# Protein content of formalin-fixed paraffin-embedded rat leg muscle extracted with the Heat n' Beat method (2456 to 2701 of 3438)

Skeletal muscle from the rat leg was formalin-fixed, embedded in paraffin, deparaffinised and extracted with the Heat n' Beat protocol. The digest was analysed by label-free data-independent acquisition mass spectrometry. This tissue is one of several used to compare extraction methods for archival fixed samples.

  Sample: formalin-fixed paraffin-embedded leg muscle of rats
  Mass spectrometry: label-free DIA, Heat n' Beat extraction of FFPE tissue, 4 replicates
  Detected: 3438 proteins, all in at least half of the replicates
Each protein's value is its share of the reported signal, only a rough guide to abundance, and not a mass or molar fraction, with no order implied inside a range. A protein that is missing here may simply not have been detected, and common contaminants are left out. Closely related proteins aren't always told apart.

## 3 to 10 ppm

| gene | protein name |
| --- | --- |
| Abcf3 | ATP-binding cassette sub-family F member 3 |
| AC139642.2 | Uncharacterized protein |
| Acbd4 | Acyl-CoA-binding domain-containing protein 4 |
| Afm | Afamin |
| Agps | Alkyldihydroxyacetonephosphate synthase, peroxisomal |
| Akap1 | A-kinase anchoring protein 1 |
| Akr1b10 | aldose reductase |
| Akt2 | non-specific serine/threonine protein kinase |
| Ap1g1 | AP-1 complex subunit gamma |
| Arap1 | Arf-GAP with Rho-GAP domain, ANK repeat and PH domain-containing protein 1 |
| Arhgef6 | Rho guanine nucleotide exchange factor 6 |
| Arih1 | RBR-type E3 ubiquitin transferase |
| Arrb1 | Beta-arrestin-1 |
| As3mt | Arsenite methyltransferase |
| Asmtl | Acetylserotonin O-methyltransferase-like |
| Aspa | Aspartoacylase |
| Aspscr1 | ASPSCR1 tether for SLC2A4, UBX domain containing |
| Ate1 | Arginyl-tRNA--protein transferase 1 |
| Atxn10 | Ataxin-10 |
| Aup1 | Lipid droplet-regulating VLDL assembly factor AUP1 |
| Bcs1l | Mitochondrial chaperone BCS1 |
| Bphl | Biphenyl hydrolase like |
| C1qb | Complement C1q subcomponent subunit B |
| Ca4 | Carbonic anhydrase 4 |
| Cab39 | Calcium binding protein 39 |
| Cbx1 | Chromobox 1 |
| Cc2d1b | Coiled-coil and C2 domain-containing protein 1B |
| Ccdc22 | Coiled-coil domain-containing protein 22 |
| Ccnk |  |
| Cd14 | Monocyte differentiation antigen CD14 |
| Cdk5rap3 | CDK5 regulatory subunit-associated protein 3 |
| Cdkn2aip | CDKN2A interacting protein |
| Cert1 | Ceramide transfer protein |
| Chmp5 | Charged multivesicular body protein 5 |
| Ciao2b | Cytosolic iron-sulfur assembly component 2B |
| Ciapin1 | Anamorsin |
| Ckap5 | Cytoskeleton-associated protein 5 |
| Clasp2 | Cytoplasmic linker associated protein 2 |
| Clec2d11 | C-type lectin domain family 2 member D11 |
| Clec3b |  |
| Clpx | ATP-dependent clpX-like chaperone, mitochondrial |
| Clu | Clusterin |
| Coasy | Bifunctional coenzyme A synthase |
| Comtd1 | Catechol-O-methyltransferase domain containing 1 |
| Copz1 | Coatomer subunit zeta |
| Cpox | Oxygen-dependent coproporphyrinogen-III oxidase, mitochondrial |
| Crbn | Protein cereblon |
| Creb1 | Cyclic AMP-responsive element-binding protein 1 |
| Csad | Cysteine sulfinic acid decarboxylase |
| Cul4a |  |
| Cyria |  |
| D2hgdh | D-2-hydroxyglutarate dehydrogenase, mitochondrial |
| Dcaf7 |  |
| Dcps | m7GpppX diphosphatase |
| Ddi2 | DNA damage inducible 1 homolog 2 |
| Ddx21 | Nucleolar RNA helicase 2 |
| Ddx42 | ATP-dependent RNA helicase DDX42 |
| Deptor | DEP domain containing MTOR-interacting protein |
| Dhrs11 | Dehydrogenase/reductase SDR family member 11 |
| Dnajc2 | DnaJ homolog subfamily C member 2 |
| Dync1li2 | Cytoplasmic dynein 1 light intermediate chain 2 |
| Eif2b4 | Translation initiation factor eIF2B subunit delta |
| Enpep | Aminopeptidase |
| ENSRNOG00000064589 | Ig-like domain-containing protein |
| ENSRNOG00000069878 | Uncharacterized protein |
| Espn | Espin |
| Exosc4 | Exosome complex component RRP41 |
| Fahd1 | Oxaloacetate tautomerase FAHD1, mitochondrial |
| Fbln1 | Fibulin-1 |
| Fbxo6 | F-box only protein 6 |
| Fggy | FGGY carbohydrate kinase domain containing |
| Fmod | Fibromodulin |
| Ftl1l2 | Ferritin |
| Gba1 | Glucosylceramidase |
| Gbp2 | Guanylate-binding protein 2 |
| Gdpd1 | Lysophospholipase D GDPD1 |
| Gkap1 | G kinase-anchoring protein 1 |
| Glrx5 | Glutaredoxin-related protein 5, mitochondrial |
| Gmfg | Glia maturation factor gamma |
| Golga2 | Golgin subfamily A member 2 |
| Golgb1 | Golgin B1 |
| Gpaa1 |  |
| Gpat3 | Glycerol-3-phosphate acyltransferase 3 |
| Gripap1 | GRIP1-associated protein 1 |
| Gstt3 | Glutathione S-transferase, theta 3 |
| Gtpbp1 | GTP-binding protein 1 |
| Guk1 |  |
| H6pd |  |
| Hacd1 |  |
| Hdgfl3 | Hepatoma-derived growth factor-related protein 3 |
| Hectd3 | E3 ubiquitin-protein ligase HECTD3 |
| Herc4 | Probable E3 ubiquitin-protein ligase HERC4 |
| Hmgcs2 | Hydroxymethylglutaryl-CoA synthase, mitochondrial |
| Hyi | Putative hydroxypyruvate isomerase |
| Iba57 | Iron-sulfur cluster assembly factor IBA57, mitochondrial |
| Igbp1 | Immunoglobulin-binding protein 1 |
| Igfals | Insulin-like growth factor-binding protein complex acid labile subunit |
| Ikbip | Inhibitor of nuclear factor kappa-B kinase-interacting protein |
| Ipo4 | Importin 4 |
| Irf2bp2 | Interferon regulatory factor 2 binding protein 2 |
| Isoc2a | Isochorismatase domain containing 2A |
| Isyna1 | Inositol-3-phosphate synthase 1 |
| Jpt2l1 | Jupiter microtubule associated homolog 2 like 1 |
| Kif2a | Kinesin-like protein KIF2A |
| Klc1 | Kinesin light chain 1 |
| L3hypdh |  |
| Lamtor3 | Ragulator complex protein LAMTOR3 |
| Lclat1 |  |
| Lcmt1 | [phosphatase 2A protein]-leucine-carboxy methyltransferase |
| Lhpp | Phospholysine phosphohistidine inorganic pyrophosphate phosphatase |
| Limd2 | LIM domain-containing protein 2 |
| Lin7a | Protein lin-7 homolog A |
| Lrpap1 | Alpha-2-macroglobulin receptor-associated protein |
| Lsm4 |  |
| Luc7l2 |  |
| Lyrm7 | Complex III assembly factor LYRM7 |
| Manf | Mesencephalic astrocyte-derived neurotrophic factor |
| Mapk1ip1l | MAPK-interacting and spindle-stabilizing protein-like |
| Mcm2 | DNA replication licensing factor MCM2 |
| Mecp2 | Methyl-CpG-binding protein 2 |
| Mfap4 | Microfibril associated protein 4 |
| Miga2 | Mitoguardin 2 |
| Mipep | Mitochondrial intermediate peptidase |
| Mmrn2 | Multimerin 2 |
| Mob1a | MOB kinase activator 1A |
| Mob2 | MOB kinase activator 2 |
| Mrpl14 | Large ribosomal subunit protein uL14m |
| Mrpl16 | Large ribosomal subunit protein uL16m |
| Mrpl21 | Large ribosomal subunit protein bL21m |
| Mrpl23 | Large ribosomal subunit protein uL23m |
| Mrps14 |  |
| Mrps2 | Mitochondrial ribosomal protein S2 |
| Mrps27 |  |
| Mrps34 | SplA/ryanodine receptor domain and SOCS box containing 3 |
| Mthfd1l | Monofunctional C1-tetrahydrofolate synthase, mitochondrial |
| Mtmr6 | Phosphatidylinositol-3,5-bisphosphate 3-phosphatase MTMR6 |
| Mvd | Diphosphomevalonate decarboxylase |
| Mycbp | Myc binding protein |
| Naa11 | N-alpha-acetyltransferase 11 |
| Ndufaf3 | NADH dehydrogenase [ubiquinone] 1 alpha subcomplex assembly factor 3 |
| Ndufs5 | NADH dehydrogenase [ubiquinone] iron-sulfur protein 5 |
| Nefl | Neurofilament light polypeptide |
| Nek9 | Serine/threonine-protein kinase Nek9 |
| Nes | Nestin |
| Nolc1 | Nucleolar and coiled-body phosphoprotein 1 |
| Nt5c | 5', 3'-nucleotidase, cytosolic |
| Nudt9 | ADP-ribose pyrophosphatase, mitochondrial |
| Nup62 | Nuclear pore glycoprotein p62 |
| Nup85 | Nuclear pore complex protein Nup85 |
| Pacsin2 | Protein kinase C and casein kinase substrate in neurons 2 |
| Palmd | Palmdelphin |
| Pcbd1 | Pterin-4-alpha-carbinolamine dehydratase |
| Pcdh1 | Protocadherin 1 |
| Pde12 | 2',5'-phosphodiesterase 12 |
| Pdlim4 | PDZ and LIM domain 4 |
| Pds5a | Sister chromatid cohesion protein PDS5 homolog A |
| Pea15 | Astrocytic phosphoprotein PEA-15 |
| Pecam1 | Platelet endothelial cell adhesion molecule |
| Phyh | Phytanoyl-CoA dioxygenase, peroxisomal |
| Pithd1 | PITH domain-containing protein 1 |
| Plbd2 | Putative phospholipase B-like 2 |
| Plcd1 |  |
| Plin3 | Perilipin |
| Pnpo | Pyridoxine-5'-phosphate oxidase |
| Polr2a | DNA-directed RNA polymerase subunit |
| Polr2e | DNA-directed RNA polymerases I, II, and III subunit RPABC1 |
| Ppl | Periplakin |
| Ppm1g | Protein phosphatase 1G |
| Ppp2r5d | Serine/threonine-protein phosphatase 2A 56 kDa regulatory subunit |
| Ppt1 | Palmitoyl-protein thioesterase 1 |
| Prpf31 |  |
| Ptp4a2 | Protein tyrosine phosphatase type IVA 2 |
| Ptprc | Receptor-type tyrosine-protein phosphatase C |
| Pym1 | PYM homolog 1, exon junction complex associated factor |
| Rab35 | Ras-related protein Rab-35 |
| Rab8b | Ras-related protein Rab-8B |
| Rad21 | RAD21 cohesin complex component |
| Ranbp3 | RAN binding protein 3 |
| Rfk |  |
| RGD1309362 | Similar to interferon-inducible GTPase |
| Rheb | GTP-binding protein Rheb |
| Rpap3 | RNA polymerase II-associated protein 3 |
| Rragc | Ras-related GTP-binding protein |
| Rras2 | RAS related 2 |
| RT1-DMa | RT1 class II, locus DMa |
| Rtn3 | Reticulon |
| Rufy1 | RUN and FYVE domain-containing protein 1 |
| S100b | Protein S100-B |
| Scfd2 | Sec1 family domain containing 2 |
| Scn4a | Sodium channel protein type 4 subunit alpha |
| Scrn2 | Secernin-2 |
| Sec16a | Protein transport protein sec16 |
| Sec24d | SEC24 homolog D, COPII coat complex component |
| Serpina3m | Serpin family A member 3M |
| Sf3a2 | Splicing factor 3A subunit 2 |
| Sf3a3 | Splicing factor 3a, subunit 3 |
| Sf3b5 | Splicing factor 3B subunit 5 |
| Sirt5 | NAD-dependent protein deacylase sirtuin-5, mitochondrial |
| Skic3 | SKI3 subunit of superkiller complex |
| Skic8 | Superkiller complex protein 8 |
| Slc16a1 | Monocarboxylate transporter 1 |
| Smap2 |  |
| Smarca5 | SWI/SNF related, matrix associated, actin dependent regulator of chromatin, subfamily a, member 5 |
| Smu1 | WD40 repeat-containing protein SMU1 |
| Snrpb2 | Small nuclear ribonucleoprotein polypeptide B2 |
| Snx12 | Sorting nexin 12 |
| Snx6 | Sorting nexin |
| Srsf6 | Serine/arginine-rich splicing factor 6 |
| Stat2 |  |
| Sugp2 | SURP and G patch domain containing 2 |
| Sun1 | Sad1 and UNC84 domain containing 1 |
| Supt16h |  |
| Susd2 | Sushi domain containing 2 |
| Sync | Syncoilin, intermediate filament protein |
| Tap2 | Antigen peptide transporter 2 |
| Tars2 | Threonine--tRNA ligase, mitochondrial |
| Tcerg1 | Transcription elongation regulator 1 |
| Tex264 |  |
| Tgap1 | GTPase activating protein testicular GAP1 |
| Tgfb1i1 | Transforming growth factor beta-1-induced transcript 1 protein |
| Thbs4 | Thrombospondin-4 |
| Tjp1 | Tight junction protein ZO-1 |
| Tmem126a | Transmembrane protein 126A |
| Tmpo | Solute carrier family 25 member 3 |
| Tmx2 | Thioredoxin-related transmembrane protein 2 |
| Top2b | DNA topoisomerase 2 |
| Tprkb | EKC/KEOPS complex subunit TPRKB |
| Trmt1 | tRNA (guanine(26)-N(2))-dimethyltransferase |
| Tubb4a |  |
| Uba6 | Ubiquitin-like modifier-activating enzyme 6 |
| Ubac1 | Ubiquitin-associated domain-containing protein 1 |
| Ubap1 | Ubiquitin-associated protein 1 |
| Ube4a | Ubiquitin conjugation factor E4 A |
| Ugt1a6 |  |
| Usp9y | ubiquitinyl hydrolase 1 |
| Vps13a | Vacuolar protein sorting 13 homolog A |
| Vps13c | Vacuolar protein sorting 13 homolog C |
| Vps28 | Vacuolar protein sorting-associated protein 28 homolog |
| Vps39 | VPS39 subunit of HOPS complex |
| Vps51 | Vacuolar protein sorting-associated protein 51 homolog |
| Vti1b | Vesicle transport through interaction with t-SNAREs homolog 1B |
| Wbp2 | WW domain binding protein 2 |
| Wdr5 | WD repeat-containing protein 5 |
| Xpnpep3 | Xaa-Pro aminopeptidase 3 |
| Xrn2 | 5'-3' exoribonuclease |
| Zc3h15 | Zinc finger CCCH domain-containing protein 15 |